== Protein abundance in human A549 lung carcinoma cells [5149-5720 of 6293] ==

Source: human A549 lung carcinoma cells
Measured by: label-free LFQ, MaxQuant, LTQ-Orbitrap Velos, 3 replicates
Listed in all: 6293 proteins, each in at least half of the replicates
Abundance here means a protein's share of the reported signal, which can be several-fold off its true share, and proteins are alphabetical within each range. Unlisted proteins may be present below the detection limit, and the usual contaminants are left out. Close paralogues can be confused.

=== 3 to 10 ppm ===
symbol	description
AASS	Alpha-aminoadipic semialdehyde synthase, mitochondrial
ABHD17B	Alpha/beta hydrolase domain-containing protein 17B
ABRAXAS1	BRCA1-A complex subunit Abraxas 1
ACAD11	Acyl-CoA dehydrogenase family member 11
ACP6	Lysophosphatidic acid phosphatase type 6
ACTR6	Actin-related protein 6
ADGRL2	Adhesion G protein-coupled receptor L2
AGA	N(4)-(beta-N-acetylglucosaminyl)-L-asparaginase
AGAP3	Arf-GAP with GTPase, ANK repeat and PH domain-containing protein 3
AGGF1	Angiogenic factor with G patch and FHA domains 1
AHCYL2	Adenosylhomocysteinase 3
AKT3	RAC-gamma serine/threonine-protein kinase
ALAD	Delta-aminolevulinic acid dehydratase
ALDH1L2	Mitochondrial 10-formyltetrahydrofolate dehydrogenase
ALG9	Alpha-1,2-mannosyltransferase ALG9
ALKBH7	Alpha-ketoglutarate-dependent dioxygenase alkB homolog 7, mitochondrial
AMZ2	Archaemetzincin-2
ANKMY2	Ankyrin repeat and MYND domain-containing protein 2
ANKRD11	Ankyrin repeat domain-containing protein 11
ANKRD13A	Ankyrin repeat domain-containing protein 13A
AP4E1	AP-4 complex subunit epsilon-1
APOE	Apolipoprotein E
ARFGEF3	Brefeldin A-inhibited guanine nucleotide-exchange protein 3
ARHGAP19	Rho GTPase-activating protein 19
ARHGAP26	Rho GTPase-activating protein 26
ARHGEF16	Rho guanine nucleotide exchange factor 16
ARHGEF17	Rho guanine nucleotide exchange factor 17
ARL15	ADP-ribosylation factor-like protein 15
ARL4C	ADP-ribosylation factor-like protein 4C
ARNT	Aryl hydrocarbon receptor nuclear translocator
ASB3	Ankyrin repeat and SOCS box protein 3
ASF1B	Histone chaperone ASF1B
ASL	Argininosuccinate lyase
ATAD2B	ATPase family AAA domain-containing protein 2B
ATP1A3	Sodium/potassium-transporting ATPase subunit alpha-3
ATP7A	Copper-transporting ATPase 1
ATP9A	Probable phospholipid-transporting ATPase IIA
AUH	Methylglutaconyl-CoA hydratase, mitochondrial
B4DJJ3	cDNA FLJ52307
BAG4	BAG family molecular chaperone regulator 4
BCAR3	Breast cancer anti-estrogen resistance protein 3
BCL10	B-cell lymphoma/leukemia 10
BEND3	BEN domain-containing protein 3
BIRC5	Baculoviral IAP repeat-containing protein 5
BMP2K	BMP-2-inducible protein kinase
BRCA1	Breast cancer type 1 susceptibility protein
BRF1	Transcription factor IIIB 90 kDa subunit
BRIP1	Fanconi anemia group J protein
C15orf40	UPF0235 protein C15orf40
C6orf89	Bombesin receptor-activated protein C6orf89
CBS	Cystathionine beta-synthase
CCDC59	Thyroid transcription factor 1-associated protein 26
CCDC97	Coiled-coil domain-containing protein 97
CCNL2	Cyclin-L2
CD2BP2	CD2 antigen cytoplasmic tail-binding protein 2
CDC20	Cell division cycle protein 20 homolog
CDC34	Ubiquitin-conjugating enzyme E2 R1
CDCA8	Borealin
CDK5RAP2	CDK5 regulatory subunit-associated protein 2
CDK8	Cyclin-dependent kinase 8
CEBPB	CCAAT/enhancer-binding protein beta
CENPC	Centromere protein C
CENPI	Centromere protein I
CENPM	Centromere protein M
CENPU	Centromere protein U
CEP170B	Centrosomal protein of 170 kDa protein B
CEP192	Centrosomal protein of 192 kDa
CEP20	Centrosomal protein 20
CEP43	Centrosomal protein 43
CETN3	Centrin-3
CHMP1B	Charged multivesicular body protein 1b
CHPF2	Chondroitin sulfate glucuronyltransferase
CHSY1	Chondroitin sulfate synthase 1
CIC	Protein capicua homolog
CLK3	Dual specificity protein kinase CLK3
CLN5	Bis(monoacylglycero)phosphate synthase CLN5
CLSPN	Claspin
CLYBL	Citramalyl-CoA lyase, mitochondrial
CNPY4	Protein canopy homolog 4
COL5A1	Collagen alpha-1(V) chain
COPS7B	COP9 signalosome complex subunit 7b
COX11	Cytochrome c oxidase assembly protein COX11, mitochondrial
CRABP2	Cellular retinoic acid-binding protein 2
CRBN	Protein cereblon
CRIPT	Cysteine-rich PDZ-binding protein
CST3	Cystatin-C
CTSS	Cathepsin S
CWF19L2	CWF19-like protein 2
CYP4F11	Cytochrome P450 4F11
DAAM1	Disheveled-associated activator of morphogenesis 1
DCAKD	Dephospho-CoA kinase domain-containing protein
DCP2	m7GpppN-mRNA hydrolase
DDHD1	Phospholipase DDHD1
DDX60	Probable ATP-dependent RNA helicase DDX60
DECR2	Peroxisomal 2,4-dienoyl-CoA reductase [(3E)-enoyl-CoA-producing]
DGKZ	Diacylglycerol kinase zeta
DMXL2	DmX-like protein 2
DNAJB14	DnaJ homolog subfamily B member 14
DNAJC19	Mitochondrial import inner membrane translocase subunit TIM14
DNAJC21	DnaJ homolog subfamily C member 21
DNAJC6	Auxilin
DNTTIP1	Deoxynucleotidyltransferase terminal-interacting protein 1
DOLPP1	Dolichyldiphosphatase 1
DOP1B	Protein DOP1B
DPAGT1	UDP-N-acetylglucosamine--dolichyl-phosphate N-acetylglucosaminephosphotransferase
DPCD	Protein DPCD
DPM3	Dolichol-phosphate mannosyltransferase subunit 3
DPP8	Dipeptidyl peptidase 8
DTNB	Dystrobrevin beta
DUS1L	tRNA-dihydrouridine(16/17) synthase [NAD(P)(+)]-like
EAPP	E2F-associated phosphoprotein
EEF2KMT/FAM86B2/FAM86B1	Protein-lysine N-methyltransferase EEF2KMT
EIF1AD	Probable RNA-binding protein EIF1AD
ELL	RNA polymerase II elongation factor ELL
EMC6	ER membrane protein complex subunit 6
EOGT	EGF domain-specific O-linked N-acetylglucosamine transferase
ERG28	Ergosterol biosynthetic protein 28 homolog
ESCO2	N-acetyltransferase ESCO2
FAM118A	Protein FAM118A
FAM120B	Constitutive coactivator of peroxisome proliferator-activated receptor gamma
FARP1	FERM, ARHGEF and pleckstrin domain-containing protein 1
FASTKD1/GTPBP3	FAST kinase domain-containing protein 1, mitochondrial
FBXL6	F-box/LRR-repeat protein 6
FOXP4	Forkhead box protein P4
GALC	Galactocerebrosidase
GALK2	N-acetylgalactosamine kinase
GBA2	Non-lysosomal glucosylceramidase
GCFC2	Intron Large complex component GCFC2
GDPD1	Lysophospholipase D GDPD1
GK/GK3	Glycerol kinase
GLIPR2	Golgi-associated plant pathogenesis-related protein 1
GMEB1	Glucocorticoid modulatory element-binding protein 1
GNB4	Guanine nucleotide-binding protein subunit beta-4
GNPTG	N-acetylglucosamine-1-phosphotransferase subunit gamma
GPCPD1	Glycerophosphocholine phosphodiesterase GPCPD1
GPN3	GPN-loop GTPase 3
GRB7	Growth factor receptor-bound protein 7
GSTT1	Glutathione S-transferase theta-1
GTPBP3	5-taurinomethyluridine-[tRNA] synthase subunit GTPB3, mitochondrial
GTPBP6	Putative GTP-binding protein 6
H6PD	GDH/6PGL endoplasmic bifunctional protein
HAUS4	HAUS augmin-like complex subunit 4
HNF4A	Hepatocyte nuclear factor 4-alpha
HOMER1	Homer protein homolog 1
HOMER3	Homer protein homolog 3
HSPG2	Basement membrane-specific heparan sulfate proteoglycan core protein
HYCC1	Hyccin
IFT122	Intraflagellar transport protein 122 homolog
IFT56	Intraflagellar transport protein 56
IFT70A/IFT70B	Intraflagellar transport protein 70A
IMPA2	Inositol monophosphatase 2
INPP1	Inositol polyphosphate 1-phosphatase
IPO13	Importin-13
IRAK4	Interleukin-1 receptor-associated kinase 4
ITPR2	Inositol 1,4,5-trisphosphate-gated calcium channel ITPR2
JAG1	Protein jagged-1
JUNB	Transcription factor JunB
KANSL3	KAT8 regulatory NSL complex subunit 3
KATNA1	Katanin p60 ATPase-containing subunit A1
KATNB1	Katanin p80 WD40 repeat-containing subunit B1
KCTD3	BTB/POZ domain-containing protein KCTD3
KCTD5	BTB/POZ domain-containing protein KCTD5
KDM2B	Lysine-specific demethylase 2B
KEAP1	Kelch-like ECH-associated protein 1
KHDC4	KH homology domain-containing protein 4
KIAA0415	KIAA0415 gene product
KIAA1217	Sickle tail protein homolog
KMT2C	Histone-lysine N-methyltransferase 2C
LBH	Protein LBH
LCK	Tyrosine-protein kinase Lck
LGMN	Legumain
LIN9	Protein lin-9 homolog
LMBR1	Limb region 1 protein homolog
LMBRD1	Lysosomal cobalamin transport escort protein LMBD1
LPIN2	Phosphatidate phosphatase LPIN2
LRRC14	Leucine-rich repeat-containing protein 14
LRRC57	Leucine-rich repeat-containing protein 57
LSM7	U6 snRNA-associated Sm-like protein LSm7
LXN	Latexin
MAGI3	Membrane-associated guanylate kinase, WW and PDZ domain-containing protein 3
MANBA	Beta-mannosidase
MAP2K7	Dual specificity mitogen-activated protein kinase kinase 7
MAP9	Microtubule-associated protein 9
MAPKAPK5	MAP kinase-activated protein kinase 5
MB	cDNA FLJ55163, highly similar to Myoglobin
MBD4	Methyl-CpG-binding domain protein 4
MDP1	Magnesium-dependent phosphatase 1
ME3	NADP-dependent malic enzyme, mitochondrial
MECR	Enoyl-[acyl-carrier-protein] reductase, mitochondrial
MED28	Mediator of RNA polymerase II transcription subunit 28
MIB1	E3 ubiquitin-protein ligase MIB1
MIER1	Mesoderm induction early response protein 1
MLLT1	Protein ENL
MRPL57	Large ribosomal subunit protein mL63
MRPS12	Small ribosomal subunit protein uS12m
MRPS21	Small ribosomal subunit protein bS21m
MRTFB	Myocardin-related transcription factor B
MTA3	Metastasis-associated protein MTA3
MTARC1	Mitochondrial amidoxime-reducing component 1
MTG2	Mitochondrial ribosome-associated GTPase 2
MTM1	Myotubularin
MTMR10	Myotubularin-related protein 10
MTRR	Methionine synthase reductase
MVB12A	Multivesicular body subunit 12A
MYL6B	Myosin light chain 6B
MYO1D	Unconventional myosin-Id
MYO5B	Unconventional myosin-Vb
MYO9A	Unconventional myosin-IXa
MZT2B/MZT2A	Mitotic-spindle organizing protein 2B
NAGLU	Alpha-N-acetylglucosaminidase
NAV1	Neuron navigator 1
NAXD	ATP-dependent (S)-NAD(P)H-hydrate dehydratase
NBEA	Neurobeachin
NCALD	Neurocalcin-delta
NCOA3	Nuclear receptor coactivator 3
NCOA6	Nuclear receptor coactivator 6
NFXL1	NF-X1-type zinc finger protein NFXL1
NR2C2AP	Nuclear receptor 2C2-associated protein
NRDE2	Nuclear exosome regulator NRDE2
NT5C3B	7-methylguanosine phosphate-specific 5'-nucleotidase
NUDT18	8-oxo-dGDP phosphatase NUDT18
NUDT8	Mitochondrial coenzyme A diphosphatase NUDT8
NUF2	Kinetochore protein Nuf2
ODF2	Outer dense fiber protein 2
OPLAH	5-oxoprolinase
OSBP2	Oxysterol-binding protein 2
OSBPL2	Oxysterol-binding protein-related protein 2
OSCP1	Protein OSCP1
OTUD7B	OTU domain-containing protein 7B
OXR1	Oxidation resistance protein 1
PARP9	Protein mono-ADP-ribosyltransferase PARP9
PARVB	Beta-parvin
PDE3A	cGMP-inhibited 3',5'-cyclic phosphodiesterase 3A
PDE8A	High affinity cAMP-specific and IBMX-insensitive 3',5'-cyclic phosphodiesterase 8A
PDSS1	All trans-polyprenyl-diphosphate synthase PDSS1
PECAM1	Platelet endothelial cell adhesion molecule
PHF23	PHD finger protein 23
PHKA2	Phosphorylase b kinase regulatory subunit alpha, liver isoform
PIK3CA	Phosphatidylinositol 4,5-bisphosphate 3-kinase catalytic subunit alpha isoform
PIK3CB	Phosphatidylinositol 4,5-bisphosphate 3-kinase catalytic subunit beta isoform
PIKFYVE	1-phosphatidylinositol 3-phosphate 5-kinase
PLCG2	1-phosphatidylinositol 4,5-bisphosphate phosphodiesterase gamma-2
PLCH1	1-phosphatidylinositol 4,5-bisphosphate phosphodiesterase eta-1
PLXND1	Plexin-D1
PMS1	PMS1 protein homolog 1
PMS2	Mismatch repair endonuclease PMS2
POLR3G	DNA-directed RNA polymerase III subunit RPC7
POU2F1	POU domain, class 2, transcription factor 1
PPP1R37	Protein phosphatase 1 regulatory subunit 37
PRAF2	PRA1 family protein 2
PRCC	Proline-rich protein PRCC
PRKAG2	5'-AMP-activated protein kinase subunit gamma-2
PRKAR1B	cAMP-dependent protein kinase type I-beta regulatory subunit
PSD3	PH and SEC7 domain-containing protein 3
PTPN14	Tyrosine-protein phosphatase non-receptor type 14
PYCARD	Apoptosis-associated speck-like protein containing a CARD
PYROXD1	Pyridine nucleotide-disulfide oxidoreductase domain-containing protein 1
Q6ZNF7	cDNA FLJ16146 fis, clone BRAMY2040159, highly similar to Homo sapiens MRIP-1 mRNA
QPCTL	Glutaminyl-peptide cyclotransferase-like protein
R3HCC1	R3H and coiled-coil domain-containing protein 1
R3HCC1L	Coiled-coil domain-containing protein R3HCC1L
RAB24	Ras-related protein Rab-24
RAB3IP	Rab-3A-interacting protein
RAB8B	Ras-related protein Rab-8B
RABL2A/RABL2B	Rab-like protein 2A
RABL3	Rab-like protein 3
RAD18	E3 ubiquitin-protein ligase RAD18
RAF1	RAF proto-oncogene serine/threonine-protein kinase
RALGPS2	Ras-specific guanine nucleotide-releasing factor RalGPS2
RBCK1	RanBP-type and C3HC4-type zinc finger-containing protein 1
RBKS	Ribokinase
RBL2	Retinoblastoma-like protein 2
RBM38	RNA-binding protein 38
RBM4B	RNA-binding protein 4B
RDH10	Retinol dehydrogenase 10
RECQL5	ATP-dependent DNA helicase Q5
RETREG2	Reticulophagy regulator 2
RGPD5/RGPD8	RANBP2-like and GRIP domain-containing protein 5/6
RIGI	Antiviral innate immune response receptor RIG-I
RIPOR1	Rho family-interacting cell polarization regulator 1
RNF123	E3 ubiquitin-protein ligase RNF123
RNF139	E3 ubiquitin-protein ligase RNF139
RNF149	E3 ubiquitin-protein ligase RNF149
RNF7	RING-box protein 2
RNPC3	RNA-binding region-containing protein 3
RP9	Retinitis pigmentosa 9 protein
RPS6KA5	Ribosomal protein S6 kinase alpha-5
RSPRY1	RING finger and SPRY domain-containing protein 1
RTN1	Reticulon-1
RTTN	Rotatin
RWDD2B	RWD domain-containing protein 2B
SARAF	Store-operated calcium entry-associated regulatory factor
SCAI	Protein SCAI
SCML2	Sex comb on midleg-like protein 2
SDHAF2	Succinate dehydrogenase assembly factor 2, mitochondrial
SDR39U1	Epimerase family protein SDR39U1
SEC14L2	Putative uncharacterized protein SEC14L2
SELENOS	Selenoprotein S
SEMA3C	Semaphorin-3C
SEPTIN5	Septin-5
SERINC3	Serine incorporator 3
SGF29	SAGA-associated factor 29
SGSH	N-sulphoglucosamine sulphohydrolase
SH3D19	SH3 domain-containing protein 19
SIL1	Nucleotide exchange factor SIL1
SLAIN2	SLAIN motif-containing protein 2
SLC25A19	Mitochondrial thiamine pyrophosphate carrier
SLC25A20	Mitochondrial carnitine/acylcarnitine carrier protein
SLC25A32	Solute carrier family 25 member 32
SLC25A38	Mitochondrial glycine transporter
SLC5A3	Sodium/myo-inositol cotransporter
SLC6A9	Sodium- and chloride-dependent glycine transporter 1
SMAD3	Mothers against decapentaplegic homolog 3
SMIM20	Small integral membrane protein 20
SMPD2	Sphingomyelin phosphodiesterase 2
SMURF2	E3 ubiquitin-protein ligase SMURF2
SNF8	Vacuolar-sorting protein SNF8
SNX14	Sorting nexin-14
SNX18	Sorting nexin-18
SNX30	Sorting nexin-30
SP3	Transcription factor Sp3
STARD3	StAR-related lipid transfer protein 3
STAT6	Signal transducer and activator of transcription 6
STRIP2	Striatin-interacting protein 2
STX10	Syntaxin-10
STX16	Syntaxin-16
STX17	Syntaxin-17
SURF2	Surfeit locus protein 2
TADA2B	Transcriptional adapter 2-beta
TAOK2	Serine/threonine-protein kinase TAO2
TBC1D10A	TBC1 domain family member 10A
TBC1D17	TBC1 domain family member 17
TBCEL	Tubulin-specific chaperone cofactor E-like protein
TGFBR2	TGF-beta receptor type-2
TGFBRAP1	Transforming growth factor-beta receptor-associated protein 1
TLE5	TLE family member 5
TLK1	Serine/threonine-protein kinase tousled-like 1
TM7SF2	Delta(14)-sterol reductase TM7SF2
TMBIM6	Bax inhibitor 1
TMEM120A	Transmembrane protein 120A
TMEM201	Transmembrane protein 201
TOP3A	DNA topoisomerase 3-alpha
TP53BP2	Apoptosis-stimulating of p53 protein 2
TPRG1L	Tumor protein p63-regulated gene 1-like protein
TRIT1	tRNA dimethylallyltransferase
TRMT10A	tRNA methyltransferase 10 homolog A
TRMT2B	tRNA (uracil-5-)-methyltransferase homolog B
TSC1	Hamartin
TSC22D2	TSC22 domain family protein 2
TSPAN15	Tetraspanin-15
TUBA2	Alpha-tubulin 2
TUBGCP4	Gamma-tubulin complex component 4
TUT1	Speckle targeted PIP5K1A-regulated poly(A) polymerase
TWNK	Twinkle mtDNA helicase
TYW1/TYW1B	S-adenosyl-L-methionine-dependent tRNA 4-demethylwyosine synthase TYW1
UBE2A	Ubiquitin-conjugating enzyme E2 A
UBE2J1	Ubiquitin-conjugating enzyme E2 J1
UBE3B	Ubiquitin-protein ligase E3B
VEZF1	Vascular endothelial zinc finger 1
VMA21	Vacuolar ATPase assembly integral membrane protein VMA21
VPS37A	Vacuolar protein sorting-associated protein 37A
WDFY3	WD repeat and FYVE domain-containing protein 3
WDR13	WD repeat-containing protein 13
WDR19	WD repeat-containing protein 19
WDR45	WD repeat domain phosphoinositide-interacting protein 4
WDR83	WD repeat domain-containing protein 83
WWOX	WW domain-containing oxidoreductase
XRCC3	DNA repair protein XRCC3
YEATS4	YEATS domain-containing protein 4
YIPF3	Protein YIPF3
ZBTB21	Zinc finger and BTB domain-containing protein 21
ZBTB33	Transcriptional regulator Kaiso
ZFC3H1	Zinc finger C3H1 domain-containing protein
ZFYVE21	Zinc finger FYVE domain-containing protein 21
ZMYM1	Zinc finger MYM-type protein 1
ZNF217	Zinc finger protein 217
ZNF277	Zinc finger protein 277
ZNF428	Zinc finger protein 428
ZNF451	E3 SUMO-protein ligase ZNF451
ZNF609	Zinc finger protein 609
ZNG1A/ZNG1B/ZNG1C/…	Zinc-regulated GTPase metalloprotein activator 1A
ZSWIM8	Zinc finger SWIM domain-containing protein 8

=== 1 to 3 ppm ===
symbol	protein
ACAD10	Acyl-CoA dehydrogenase family member 10
ADAT1	tRNA-specific adenosine deaminase 1
AGFG2	Arf-GAP domain and FG repeat-containing protein 2
ANK3	Ankyrin-3
ANKZF1	tRNA endonuclease ANKZF1
AP1S2	AP-1 complex subunit sigma-2
ASPM	Abnormal spindle-like microcephaly-associated protein
B4GALT7	Beta-1,4-galactosyltransferase 7
BCKDHB	2-oxoisovalerate dehydrogenase subunit beta, mitochondrial
BCLAF3	BCLAF1 and THRAP3 family member 3
BLOC1S1	Biogenesis of lysosome-related organelles complex 1 subunit 1
BLOC1S2	Biogenesis of lysosome-related organelles complex 1 subunit 2
BLTP3B	Bridge-like lipid transfer protein family member 3B
BTN2A1	Butyrophilin subfamily 2 member A1
CACUL1	CDK2-associated and cullin domain-containing protein 1
CADM4	Cell adhesion molecule 4
CASC3	Protein CASC3
CASP10	Caspase-10
CCDC91	Coiled-coil domain-containing protein 91
CCM2	Cerebral cavernous malformations 2 protein
CDCP1	CUB domain-containing protein 1
CENPE	Centromere-associated protein E
CEP250	Centrosome-associated protein CEP250
CGAS	Cyclic GMP-AMP synthase
CHD6	Chromodomain-helicase-DNA-binding protein 6
CIB1	Calcium and integrin-binding protein 1
CLN3	Battenin
CNOT4	CCR4-NOT transcription complex subunit 4
COBLL1	Cordon-bleu protein-like 1
CRYBG3	Very large A-kinase anchor protein
CRYL1	Lambda-crystallin homolog
CTIF	CBP80/20-dependent translation initiation factor
CUL7	Cullin-7
DENND4A	C-myc promoter-binding protein
DFFB	DNA fragmentation factor subunit beta
DHRS7B	Dehydrogenase/reductase SDR family member 7B
DROSHA	Ribonuclease 3
DSCC1	Sister chromatid cohesion protein DCC1
DVL1/DVL1P1	Segment polarity protein dishevelled homolog DVL-1
DYNC2I2	Cytoplasmic dynein 2 intermediate chain 2
EMSY	BRCA2-interacting transcriptional repressor EMSY
ENPP1	Ectonucleotide pyrophosphatase/phosphodiesterase family member 1
ESRRA	Steroid hormone receptor ERR1
FADS3	Fatty acid desaturase 3
FASTKD3	FAST kinase domain-containing protein 3, mitochondrial
GABARAPL2	Gamma-aminobutyric acid receptor-associated protein-like 2
GDAP2	Ganglioside-induced differentiation-associated protein 2
GGCX	Vitamin K-dependent gamma-carboxylase
GNA12	Guanine nucleotide-binding protein subunit alpha-12
GPATCH11	G patch domain-containing protein 11
GRK6	G protein-coupled receptor kinase 6
GSTCD	Glutathione S-transferase C-terminal domain-containing protein
GTSE1	G2 and S phase-expressed protein 1
GZF1	GDNF-inducible zinc finger protein 1
HMG20B	SWI/SNF-related matrix-associated actin-dependent regulator of chromatin subfamily E member 1-related
HMGCR	3-hydroxy-3-methylglutaryl-coenzyme A reductase
HMGN1	Non-histone chromosomal protein HMG-14
HOOK1	Protein Hook homolog 1
IGFBP7	Insulin-like growth factor-binding protein 7
INPP4A	Inositol polyphosphate-4-phosphatase type I A
INPP5A	Inositol polyphosphate-5-phosphatase A
ISCA1	Iron-sulfur cluster assembly 1 homolog, mitochondrial
ITM2C	Integral membrane protein 2C
ITPR1	Inositol 1,4,5-trisphosphate-gated calcium channel ITPR1
KAT6A	Histone acetyltransferase KAT6A
KATNAL1	Katanin p60 ATPase-containing subunit A-like 1
KIAA1191	Putative monooxygenase p33MONOX
KIAA1671	Uncharacterized protein KIAA1671
KIF5C	Kinesin heavy chain isoform 5C
L3HYPDH	Trans-3-hydroxy-L-proline dehydratase
L3MBTL2	Lethal(3)malignant brain tumor-like protein 2
LAMB2	Laminin subunit beta-2
LARP1B	La-related protein 1B
LATS1	Serine/threonine-protein kinase LATS1
LENG9	Leukocyte receptor cluster member 9
MAP3K2	Mitogen-activated protein kinase kinase kinase 2
MAU2	MAU2 chromatid cohesion factor homolog
MBIP	MAP3K12-binding inhibitory protein 1
METTL26	Methyltransferase-like 26
MGAT4B	Alpha-1,3-mannosyl-glycoprotein 4-beta-N-acetylglucosaminyltransferase B
MMS22L	Protein MMS22-like
MPV17L2	Mpv17-like protein 2
MRPL23	Large ribosomal subunit protein uL23m
MRPS18A	Large ribosomal subunit protein mL66
MRPS18C	Small ribosomal subunit protein bS18m
MTO1	5-taurinomethyluridine-[tRNA] synthase subunit MTO1, mitochondrial
MUC13	Mucin-13
NARF	Nuclear prelamin A recognition factor
NCKIPSD	NCK-interacting protein with SH3 domain
NDOR1	NADPH-dependent diflavin oxidoreductase 1
NEO1	Neogenin
NFYC	Nuclear transcription factor Y subunit gamma
NR2C2	Nuclear receptor subfamily 2 group C member 2
NR2F6	Nuclear receptor subfamily 2 group F member 6
NRBF2	Nuclear receptor-binding factor 2
NSL1	Kinetochore-associated protein NSL1 homolog
NUBPL	Iron-sulfur cluster transfer protein NUBPL
NUDT16	U8 snoRNA-decapping enzyme
OSBPL1A	Oxysterol-binding protein-related protein 1
OSBPL5	Oxysterol-binding protein-related protein 5
OSBPL6	Oxysterol-binding protein-related protein 6
OSMR	Oncostatin-M-specific receptor subunit beta
P3H4	Endoplasmic reticulum protein SC65
PARP12	Protein mono-ADP-ribosyltransferase PARP12
PDCD7	Programmed cell death protein 7
PDK2	[Pyruvate dehydrogenase (acetyl-transferring)] kinase isozyme 2, mitochondrial
PIK3R2	Phosphatidylinositol 3-kinase regulatory subunit beta
PLEK2	Pleckstrin-2
PLEKHA2	Pleckstrin homology domain-containing family A member 2
PLEKHM2	Pleckstrin homology domain-containing family M member 2
PMM1	Phosphomannomutase 1
PNPLA2	Patatin-like phospholipase domain-containing protein 2
POLR3H	DNA-directed RNA polymerase III subunit RPC8
PORCN	Protein-serine O-palmitoleoyltransferase porcupine
PPP1R3D	Protein phosphatase 1 regulatory subunit 3D
PPP2R3A	Serine/threonine-protein phosphatase 2A regulatory subunit B'' subunit alpha
PSEN1	Presenilin-1
PTK7	Inactive tyrosine-protein kinase 7
PTPRE	Receptor-type tyrosine-protein phosphatase epsilon
RAB31	Ras-related protein Rab-31
RAPGEF2	Rap guanine nucleotide exchange factor 2
RASA2	Ras GTPase-activating protein 2
RASSF2	Ras association domain-containing protein 2
RCCD1	RCC1 domain-containing protein 1
RCN3	Reticulocalbin-3
RECQL4	ATP-dependent DNA helicase Q4
RNASEL	2-5A-dependent ribonuclease
RNF220	E3 ubiquitin-protein ligase RNF220
ROR2	Tyrosine-protein kinase transmembrane receptor ROR2
RPP25L	Ribonuclease P protein subunit p25-like protein
RPUSD3	Mitochondrial mRNA pseudouridine synthase RPUSD3
SAMD1	Sterile alpha motif domain-containing protein 1
SAMD9	Sterile alpha motif domain-containing protein 9
SCAMP4	Secretory carrier-associated membrane protein 4
SCRN3	Secernin-3
SDHAF4	Succinate dehydrogenase assembly factor 4, mitochondrial
SEC11C	Signal peptidase complex catalytic subunit SEC11C
SETMAR	Histone-lysine N-methyltransferase SETMAR
SEZ6L2	Seizure 6-like protein 2
SHANK2	SH3 and multiple ankyrin repeat domains protein 2
SIN3B	Paired amphipathic helix protein Sin3b
SLC16A7	Monocarboxylate transporter 2
SLC25A21	Mitochondrial 2-oxodicarboxylate carrier
SLC25A25	Mitochondrial adenyl nucleotide antiporter SLC25A25
SLC2A6	Solute carrier family 2, facilitated glucose transporter member 6
SMAD1	Mothers against decapentaplegic homolog 1
SMAP1	Stromal membrane-associated protein 1
SORBS1	Sorbin and SH3 domain-containing protein 1
SP1	Transcription factor Sp1
SPINT1	Kunitz-type protease inhibitor 1
SPRY4	Protein sprouty homolog 4
SSNA1	Microtubule nucleation factor SSNA1
SSX2IP	Afadin- and alpha-actinin-binding protein
SV2A	Synaptic vesicle glycoprotein 2A
TAB2	TGF-beta-activated kinase 1 and MAP3K7-binding protein 2
TAF10	Transcription initiation factor TFIID subunit 10
TAF6L	TAF6-like RNA polymerase II p300/CBP-associated factor-associated factor 65 kDa subunit 6L
TANC1	Protein TANC1
TBC1D8B	TBC1 domain family member 8B
TDRD3	Tudor domain-containing protein 3
TEX30	Testis-expressed protein 30
TGOLN2	Trans-Golgi network integral membrane protein 2
TGS1	Trimethylguanosine synthase
TJAP1	Tight junction-associated protein 1
TMCC1	Transmembrane and coiled-coil domains protein 1
TMEM62	Transmembrane protein 62
TMEM68	DGAT1/2-independent enzyme synthesizing storage lipids
TMLHE	Trimethyllysine dioxygenase, mitochondrial
TMUB1	Transmembrane and ubiquitin-like domain-containing protein 1
TRABD	TraB domain-containing protein
TRIM11	E3 ubiquitin-protein ligase TRIM11
TRIM21	E3 ubiquitin-protein ligase TRIM21
TRIM65	E3 ubiquitin-protein ligase TRIM65
TRIR	Telomerase RNA component interacting RNase
TSPYL5	Testis-specific Y-encoded-like protein 5
TTC14	Tetratricopeptide repeat protein 14
TTF1	Transcription termination factor 1
TTPAL	Alpha-tocopherol transfer protein-like
TYMP	Thymidine phosphorylase
UBR3	E3 ubiquitin-protein ligase UBR3
UNC13B	Protein unc-13 homolog B
URGCP	Up-regulator of cell proliferation
VMA22	Vacuolar ATPase assembly protein VMA22
WDR35	WD repeat-containing protein 35
WDR47	WD repeat-containing protein 47
WDR91	WD repeat-containing protein 91
WRN	Bifunctional 3'-5' exonuclease/ATP-dependent helicase WRN
ZCCHC3	Zinc finger CCHC domain-containing protein 3
ZMYND11	Zinc finger MYND domain-containing protein 11
ZNF768	Zinc finger protein 768